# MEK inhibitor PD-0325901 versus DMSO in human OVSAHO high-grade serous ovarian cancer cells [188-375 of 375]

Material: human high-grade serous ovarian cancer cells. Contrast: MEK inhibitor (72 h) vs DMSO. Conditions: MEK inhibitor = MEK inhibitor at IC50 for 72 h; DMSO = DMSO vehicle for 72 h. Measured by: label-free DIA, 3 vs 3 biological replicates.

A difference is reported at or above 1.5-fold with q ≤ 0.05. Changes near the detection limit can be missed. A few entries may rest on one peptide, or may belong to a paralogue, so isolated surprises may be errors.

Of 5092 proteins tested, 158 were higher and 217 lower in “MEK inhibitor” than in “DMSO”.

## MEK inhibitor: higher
CSRP2 | 1.9x, 3/3 agree
TOM1L2 | 1.8x, 3/3 agree
CD9 | 1.8x, 3/3 agree
ACTR1A | 1.8x, 3/3 agree
ALG1 | 1.8x, 3/3 agree
AIF1L | 1.8x, 3/3 agree
ATOX1 | 1.8x, 3/3 agree
MTMR2 | 1.8x, 3/3 agree
GSTK1 | 1.8x, 3/3 agree
ATP5MJ | 1.8x, 3/3 agree
DUSP16 | 1.8x, 3/3 agree
ZMIZ2 | 1.8x, 3/3 agree
PRRC2C | 1.8x, 3/3 agree
HEXA | 1.8x, 3/3 agree
CLIC5 | 1.7x, 3/3 agree
PSMB10 | 1.7x, 3/3 agree
DNAH8 | 1.7x, 3/3 agree
RAB6B | 1.7x, 3/3 agree
AKAP12 | 1.7x, 3/3 agree
YAP1 | 1.7x, 3/3 agree
SH3BGRL | 1.7x, 3/3 agree
HID1 | 1.7x, 3/3 agree
LHPP | 1.7x, 3/3 agree
DYNLT3 | 1.7x, 3/3 agree
PSMD4 | 1.7x, 3/3 agree
NUCKS1 | 1.7x, 3/3 agree
ATP2B4 | 1.7x, 3/3 agree
TXNL4A | 1.7x, 3/3 agree
ALAD | 1.7x, 3/3 agree
KMT2C | 1.7x, 3/3 agree
ARSA | 1.7x, 3/3 agree
SULT1A1 | 1.7x, 3/3 agree
CRB2 | 1.7x, 3/3 agree
MOB2 | 1.7x, 3/3 agree
RABAC1 | 1.7x, 3/3 agree
FLYWCH2 | 1.7x, 3/3 agree
CYBRD1 | 1.6x, 3/3 agree
OPTN | 1.6x, 3/3 agree
CDKN2C | 1.6x, 3/3 agree
NDRG1 | 1.6x, 3/3 agree
H6PD | 1.6x, 3/3 agree
PARP10 | 1.6x, 3/3 agree
PEA15 | 1.6x, 3/3 agree
CLTB | 1.6x, 3/3 agree
POLR2D | 1.6x, 3/3 agree
DECR1 | 1.6x, 3/3 agree
NPC2 | 1.6x, 3/3 agree
NUB1 | 1.6x, 3/3 agree
HIKESHI | 1.6x, 3/3 agree
CAPS | 1.6x, 3/3 agree
UQCRQ | 1.6x, 3/3 agree
HLA-B | 1.6x, 3/3 agree
PTMS | 1.6x, 3/3 agree
HEBP1 | 1.6x, 3/3 agree
Kunitz-type protease inhibitor 2 (K7EQZ3) | 1.6x, 3/3 agree
H1-10 | 1.6x, 3/3 agree
COX5B | 1.6x, 3/3 agree
HLA-A | 1.6x, 3/3 agree
RBKS | 1.6x, 3/3 agree
TKFC | 1.6x, 3/3 agree
TIMM13 | 1.6x, 3/3 agree
PDLIM2 | 1.6x, 3/3 agree
SZRD1 | 1.6x, 3/3 agree
IGFBP2 | 1.6x, 3/3 agree
PSAP | 1.6x, 3/3 agree
TNS3 | 1.6x, 3/3 agree
CGREF1 | 1.6x, 3/3 agree
AHCYL2 | 1.6x, 3/3 agree
SIRT2 | 1.6x, 3/3 agree
OPLAH | 1.6x, 3/3 agree
MYDGF | 1.6x, 3/3 agree
GUK1 | 1.6x, 3/3 agree
OGDHL | 1.6x, 3/3 agree
MYO18A | 1.6x, 3/3 agree
IL18 | 1.6x, 3/3 agree
SLU7 | 1.5x, 3/3 agree
CRAT | 1.5x, 3/3 agree
ZMIZ1 | 1.5x, 3/3 agree
GRN | 1.5x, 3/3 agree
ATE1 | 1.5x, 3/3 agree
SHTN1 | 1.5x, 3/3 agree
EPDR1 | 1.5x, 3/3 agree
ADD3 | 1.5x, 3/3 agree
IFT88 | 1.5x, 3/3 agree
ARMC1 | 1.5x, 3/3 agree
LACTB2 | 1.5x, 3/3 agree
HMGCL | 1.5x, 3/3 agree
MMAB | 1.5x, 3/3 agree
MIEN1 | 1.5x, 3/3 agree
ISG15 | 1.5x, 3/3 agree
LASP1 | 1.5x, 3/3 agree
CTSA | 1.5x, 3/3 agree
IMUP | 1.5x, 3/3 agree
GOT2 | 1.5x, 3/3 agree
PLD3 | 1.5x, 3/3 agree

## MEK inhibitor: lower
DHPS | 1.8x, 3/3 agree
MCM7 | 1.8x, 3/3 agree
NLE1 | 1.8x, 3/3 agree
NDC80 | 1.8x, 3/3 agree
CLUH | 1.8x, 3/3 agree
LAMC1 | 1.8x, 3/3 agree
UTP18 | 1.8x, 3/3 agree
MAP2K4 | 1.8x, 3/3 agree
MCMBP | 1.8x, 3/3 agree
C19orf53 | 1.7x, 3/3 agree
IRF2BP2 | 1.7x, 3/3 agree
MCM4 | 1.7x, 3/3 agree
SRSF7 | 1.7x, 3/3 agree
DNAJB6 | 1.7x, 3/3 agree
RABEPK | 1.7x, 3/3 agree
KIF4A | 1.7x, 3/3 agree
NOLC1 | 1.7x, 3/3 agree
CDC123 | 1.7x, 3/3 agree
MYBBP1A | 1.7x, 3/3 agree
TMOD1 | 1.7x, 3/3 agree
XRCC1 | 1.7x, 3/3 agree
RPL13 | 1.7x, 3/3 agree
TMPO | 1.7x, 3/3 agree
ASNS | 1.7x, 3/3 agree
PDCD11 | 1.7x, 3/3 agree
ITGA3 | 1.7x, 3/3 agree
CD320 | 1.7x, 3/3 agree
NAA15 | 1.7x, 3/3 agree
PCNA | 1.7x, 3/3 agree
SMC2 | 1.7x, 3/3 agree
SAFB2 | 1.7x, 3/3 agree
SAFB | 1.7x, 3/3 agree
DHCR24 | 1.7x, 3/3 agree
VIM | 1.6x, 3/3 agree
BOP1 | 1.6x, 3/3 agree
WDR62 | 1.6x, 3/3 agree
NCAPD2 | 1.6x, 3/3 agree
CLNS1A | 1.6x, 3/3 agree
TOP2B | 1.6x, 3/3 agree
SRSF9 | 1.6x, 3/3 agree
SLC3A2 | 1.6x, 3/3 agree
CCDC137 | 1.6x, 2/2 agree
TOP1 | 1.6x, 3/3 agree
DNMT1 | 1.6x, 3/3 agree
RPL34 | 1.6x, 3/3 agree
DDX50 | 1.6x, 3/3 agree
PDCL3 | 1.6x, 3/3 agree
APP | 1.6x, 3/3 agree
GNL3 | 1.6x, 3/3 agree
PABPC4 | 1.6x, 3/3 agree
RPS15A | 1.6x, 3/3 agree
KIF23 | 1.6x, 3/3 agree
BAZ1B | 1.6x, 3/3 agree
RFC4 | 1.6x, 3/3 agree
SP1 | 1.6x, 3/3 agree
SELENOK | 1.6x, 3/3 agree
RRM1 | 1.6x, 3/3 agree
MRPL47 | 1.6x, 3/3 agree
PTGES3 | 1.6x, 3/3 agree
TGM2 | 1.6x, 3/3 agree
MCM5 | 1.6x, 3/3 agree
EIF5B | 1.6x, 3/3 agree
SMU1 | 1.6x, 3/3 agree
CHRAC1 | 1.6x, 3/3 agree
SMC4 | 1.6x, 3/3 agree
ABCC4 | 1.5x, 3/3 agree
SDF4 | 1.5x, 3/3 agree
AFAP1L2 | 1.5x, 3/3 agree
SLC52A2 | 1.5x, 2/2 agree
CDKN2A | 1.5x, 3/3 agree
MCM3 | 1.5x, 3/3 agree
AAAS | 1.5x, 3/3 agree
HNRNPU | 1.5x, 3/3 agree
POLD3 | 1.5x, 3/3 agree
HNRNPDL | 1.5x, 3/3 agree
PIH1D1 | 1.5x, 3/3 agree
DCK | 1.5x, 3/3 agree
NAT10 | 1.5x, 3/3 agree
GRWD1 | 1.5x, 3/3 agree
EIF4A3 | 1.5x, 3/3 agree
KIFC1 | 1.5x, 3/3 agree
RPS14 | 1.5x, 3/3 agree
MCM6 | 1.5x, 3/3 agree
PES1 | 1.5x, 3/3 agree
BCLAF1 | 1.5x, 3/3 agree
HSPBP1 | 1.5x, 3/3 agree
RPL18 | 1.5x, 3/3 agree
MTHFD2 | 1.5x, 3/3 agree
SREK1 | 1.5x, 3/3 agree
ARMC6 | 1.5x, 3/3 agree
MRTO4 | 1.5x, 3/3 agree
RPL6 | 1.5x, 3/3 agree
USP39 | 1.5x, 3/3 agree